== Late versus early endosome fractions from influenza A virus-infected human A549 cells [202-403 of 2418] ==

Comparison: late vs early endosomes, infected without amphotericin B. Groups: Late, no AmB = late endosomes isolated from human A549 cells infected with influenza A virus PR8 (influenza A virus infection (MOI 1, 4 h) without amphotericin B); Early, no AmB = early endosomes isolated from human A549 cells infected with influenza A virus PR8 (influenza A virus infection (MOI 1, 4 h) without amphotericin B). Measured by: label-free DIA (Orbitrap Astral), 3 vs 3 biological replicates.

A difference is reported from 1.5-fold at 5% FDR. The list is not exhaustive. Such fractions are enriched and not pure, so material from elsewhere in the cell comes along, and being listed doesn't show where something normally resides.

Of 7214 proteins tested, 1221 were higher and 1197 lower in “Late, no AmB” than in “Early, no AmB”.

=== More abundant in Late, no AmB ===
CLCN7: 6.1×, 3/3 agree; ARSB: 6.1×, 3/3 agree; PNPLA2: 6×, 3/3 agree; DNASE2: 6×, 3/3 agree; ABCB6: 6×, 3/3 agree; ARSG: 6×, 3/3 agree; LAMP2: 6×, 3/3 agree; PLBD2: 5.9×, 3/3 agree; LAMTOR4: 5.9×, 3/3 agree; SLC36A1: 5.9×, 3/3 agree; GPX3: 5.9×, 3/3 agree; TXNRD1: 5.9×, 3/3 agree; SLC38A7: 5.8×, 3/3 agree; CLN3: 5.8×, 3/3 agree; STS: 5.8×, 3/3 agree.
SLC2A13: 5.8×, 3/3 agree; DCN: 5.8×, 3/3 agree; NAGLU: 5.7×, 3/3 agree; GNG2: 5.7×, 3/3 agree; TSPAN6: 5.7×, 3/3 agree; RRAGC: 5.7×, 3/3 agree; HEXB: 5.7×, 3/3 agree; EPDR1: 5.7×, 3/3 agree; AGA: 5.6×, 3/3 agree; COL6A3: 5.6×, 3/3 agree; HPSE: 5.6×, 3/3 agree; GUSB: 5.6×, 3/3 agree; MAN2B2: 5.6×, 3/3 agree; IDUA: 5.6×, 3/3 agree; SCPEP1: 5.6×, 3/3 agree.
NAAA: 5.6×, 3/3 agree; FTL: 5.6×, 3/3 agree; PPT2: 5.6×, 3/3 agree; CYB561A3: 5.6×, 3/3 agree; GMPR2: 5.5×, 3/3 agree; ARSA: 5.5×, 3/3 agree; NPC2: 5.5×, 3/3 agree; SIAE: 5.5×, 3/3 agree; RNASET2: 5.5×, 3/3 agree; HEXA: 5.5×, 3/3 agree; SDCBP: 5.5×, 3/3 agree; MYH8: 5.5×, 3/3 agree; PLIN2: 5.4×, 3/3 agree; RNF13: 5.4×, 3/3 agree; PLA2G15: 5.4×, 3/3 agree.
CA3: 5.4×, 3/3 agree; SGSH: 5.4×, 3/3 agree; MAN2B1: 5.4×, 3/3 agree; ABCB9: 5.3×, 3/3 agree; ATRAID: 5.3×, 3/3 agree; SLC38A9: 5.3×, 3/3 agree; ENPP5: 5.2×, 3/3 agree; PCYOX1: 5.2×, 3/3 agree; GLA: 5.2×, 3/3 agree; SLC25A3: 5.2×, 3/3 agree; FBXO6: 5.2×, 3/3 agree; TTYH3: 5.2×, 3/3 agree; ABCC10: 5.2×, 3/3 agree; SLC29A3: 5.2×, 3/3 agree; CTBS: 5.1×, 3/3 agree.
GAPD: 5.1×, 3/3 agree; GPR155: 5.1×, 3/3 agree; DSTYK: 5×, 3/3 agree; SLC37A3: 5×, 3/3 agree; MAPK8IP3: 5×, 3/3 agree; ATP6V1G1: 5×, 3/3 agree; TMBIM4: 5×, 3/3 agree; FUCA1: 5×, 3/3 agree; ZMYND8: 5×, 2/2 agree; CTSA: 4.9×, 3/3 agree; MANBA: 4.9×, 3/3 agree; IFI30: 4.9×, 3/3 agree; EDIL3: 4.9×, 3/3 agree; COL10A1: 4.9×, 3/3 agree; BGN: 4.9×, 3/3 agree.
CTSB: 4.9×, 3/3 agree; LGALS3BP: 4.9×, 3/3 agree; PI4K2A: 4.8×, 3/3 agree; MFSD12: 4.8×, 3/3 agree; TMEM201: 4.8×, 3/3 agree; HPS1: 4.8×, 3/3 agree; LAMTOR3: 4.8×, 3/3 agree; PSEN2: 4.8×, 3/3 agree; TMEM175: 4.8×, 3/3 agree; TMEM106A: 4.8×, 3/3 agree; PIP4P1: 4.8×, 3/3 agree; TMEM104: 4.8×, 3/3 agree; SERPINB1: 4.8×, 3/3 agree; ATP6V1F: 4.8×, 3/3 agree; ADA: 4.8×, 3/3 agree.
LIPA: 4.8×, 3/3 agree; RPTOR: 4.8×, 3/3 agree; ATP6V1D: 4.8×, 3/3 agree; ATP6V1B2: 4.8×, 3/3 agree; ACTN3: 4.8×, 3/3 agree; ATP6V1E1: 4.8×, 3/3 agree; Cathepsin B (Q6LAF9): 4.7×, 3/3 agree; ABCA3: 4.7×, 3/3 agree; LAMTOR5: 4.7×, 3/3 agree; NUTF2: 4.7×, 3/3 agree; RAB39A: 4.7×, 3/3 agree.

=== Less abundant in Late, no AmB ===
CALD1: 4×, 3/3 agree; FKRP: 3.9×, 3/3 agree; SHKBP1: 3.9×, 3/3 agree; SFT2D3: 3.9×, 3/3 agree; CHST7: 3.9×, 2/2 agree; SLC38A10: 3.9×, 3/3 agree; CHSY1: 3.9×, 3/3 agree; TMED4: 3.9×, 3/3 agree; GORASP2: 3.8×, 3/3 agree; GBF1: 3.8×, 3/3 agree; IQGAP3: 3.8×, 3/3 agree; GULP1: 3.8×, 3/3 agree; AHNAK: 3.8×, 3/3 agree; FUT8: 3.8×, 3/3 agree; ABHD13: 3.7×, 3/3 agree; APLP1: 3.7×, 3/3 agree; SLC35B3: 3.7×, 2/2 agree; LIMA1: 3.7×, 3/3 agree; SMIM7: 3.7×, 3/3 agree; KCTD3: 3.7×, 3/3 agree; DLG5: 3.7×, 3/3 agree.
PLEKHG3: 3.7×, 3/3 agree; SIPA1L3: 3.7×, 3/3 agree; SEC23A: 3.7×, 3/3 agree; BAIAP2: 3.7×, 3/3 agree; ZDHHC17: 3.7×, 3/3 agree; SPTBN1: 3.7×, 3/3 agree; MAN1A1: 3.7×, 3/3 agree; MYLK: 3.7×, 3/3 agree; ARHGAP10: 3.6×, 3/3 agree; TMED7: 3.6×, 3/3 agree; EPN2: 3.6×, 3/3 agree; GRN: 3.6×, 3/3 agree; MAN2A1: 3.6×, 3/3 agree; PPP1R9B: 3.6×, 3/3 agree; SPTAN1: 3.6×, 3/3 agree; IQGAP1: 3.6×, 3/3 agree; VPS13B: 3.5×, 3/3 agree; RAB11FIP1: 3.5×, 3/3 agree; CHST14: 3.5×, 3/3 agree; GNPTG: 3.5×, 3/3 agree; HS2ST1: 3.5×, 3/3 agree.
LMAN2L: 3.5×, 3/3 agree; SNX30: 3.5×, 3/3 agree; PLEKHA7: 3.5×, 3/3 agree; GASK1B: 3.5×, 3/3 agree; SEC24B: 3.5×, 3/3 agree; ERGIC3: 3.5×, 3/3 agree; PPP1R9A: 3.5×, 3/3 agree; SHANK2: 3.4×, 3/3 agree; AMOTL1: 3.4×, 3/3 agree; MAN2A2: 3.4×, 3/3 agree; TMED2: 3.4×, 3/3 agree; JCAD: 3.4×, 3/3 agree; LMAN2: 3.4×, 3/3 agree; PLEKHA6: 3.3×, 3/3 agree; CHPF: 3.3×, 3/3 agree; HOMER1: 3.3×, 3/3 agree; BUD13: 3.3×, 2/2 agree; POTEKP: 3.3×, 3/3 agree; HIP1: 3.3×, 3/3 agree; ITSN2: 3.3×, 3/3 agree; DAPK1: 3.3×, 3/3 agree.
DSE: 3.3×, 3/3 agree; MTMR10: 3.3×, 3/3 agree; AHNAK2: 3.3×, 3/3 agree; SLC35D2: 3.3×, 3/3 agree; DMTN: 3.3×, 3/3 agree; NDST1: 3.3×, 3/3 agree; KIAA1217: 3.3×, 3/3 agree; MGAT4B: 3.2×, 3/3 agree; DIPK2A: 3.2×, 3/3 agree; XYLT1: 3.2×, 3/3 agree; TMED1: 3.2×, 3/3 agree; MBTPS1: 3.2×, 3/3 agree; TMCO3: 3.2×, 3/3 agree; IGFBP7: 3.2×, 3/3 agree; ACBD5: 3.2×, 3/3 agree; DIXDC1: 3.2×, 3/3 agree; PEX16: 3.2×, 3/3 agree; RABAC1: 3.1×, 3/3 agree; EGFL7: 3.1×, 3/3 agree; B4GAT1: 3.1×, 3/3 agree; SIPA1: 3.1×, 3/3 agree.
RSPO3: 3.1×, 3/3 agree; ACBD3: 3.1×, 3/3 agree; MPRIP: 3.1×, 3/3 agree; TAF15: 3.1×, 2/2 agree; GALNT14: 3.1×, 3/3 agree; SEMA3C: 3.1×, 3/3 agree; LMAN1: 3.1×, 3/3 agree; GALNT16: 3.1×, 3/3 agree; PARD3: 3.1×, 3/3 agree; DENND6A: 3.1×, 3/3 agree; ERICH1: 3.1×, 3/3 agree; SRCIN1: 3×, 3/3 agree; QPCTL: 3×, 3/3 agree; MYO1D: 3×, 3/3 agree; PLS1: 3×, 3/3 agree; FRMD6: 3×, 3/3 agree; TBC1D10B: 3×, 3/3 agree.